Title: asd, aspartate-semialdehyde dehydrogenase in Vibrio parahaemolyticus

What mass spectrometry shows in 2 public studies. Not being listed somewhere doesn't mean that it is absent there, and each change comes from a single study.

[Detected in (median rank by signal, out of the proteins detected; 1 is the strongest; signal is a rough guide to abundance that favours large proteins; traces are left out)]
- cultured cells [#280 of 2200 (1 study)]
- biofilm [#430 of 1600 (1 study)]

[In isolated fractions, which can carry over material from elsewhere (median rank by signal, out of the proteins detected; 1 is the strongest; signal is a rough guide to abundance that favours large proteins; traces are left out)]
- cultured cells, culture medium [#72 of 1200 (1 study)]